PHIKZ277 (Q8SCN5), Pseudomonas phage phiKZ

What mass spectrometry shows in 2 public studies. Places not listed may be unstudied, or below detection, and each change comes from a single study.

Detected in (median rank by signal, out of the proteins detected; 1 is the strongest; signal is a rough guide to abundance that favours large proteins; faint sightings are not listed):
• cultured cells (Pseudomonas aeruginosa with Pseudomonas phage phiKZ) — no. 1300 of 3000 (2 studies, 770 to 1800)

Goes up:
• phiKZ infection (5 min) vs uninfected, without Juk [Pseudomonas aeruginosa cells grown in culture]: 6.6x (n=3)

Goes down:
• Juk-expressing vs Juk-lacking cells, both infected with phiKZ for 5 min [Pseudomonas aeruginosa cells grown in culture]: 3.1x (n=3)